# CHLRE_16g652400v5 – EF-hand domain-containing protein, Chlamydomonas reinhardtii

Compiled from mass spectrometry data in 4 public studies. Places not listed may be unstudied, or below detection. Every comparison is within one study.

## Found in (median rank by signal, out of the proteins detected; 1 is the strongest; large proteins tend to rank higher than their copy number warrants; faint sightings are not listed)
cultured cells  no. 7400 of 11000 (1 study)

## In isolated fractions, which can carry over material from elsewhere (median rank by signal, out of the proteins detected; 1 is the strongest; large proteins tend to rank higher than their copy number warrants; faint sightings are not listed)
cultured cells, cilia  no. 55 of 820 (1 study)
cilia  no. 210 of 1100 (1 study)

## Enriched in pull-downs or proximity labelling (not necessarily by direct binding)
IFT172 968-C pull-down vs His-TEV protease control pull-down — pull-downs with His-IFT172 C-terminal fragment (968-C) beads from solubilized flagella extract of Chlamydomonas reinhardtii vs pull-downs with His-TEV protease beads from solubilized flagella extract of Chlamydomonas reinhardtii — 110x (n=3, technical repeats)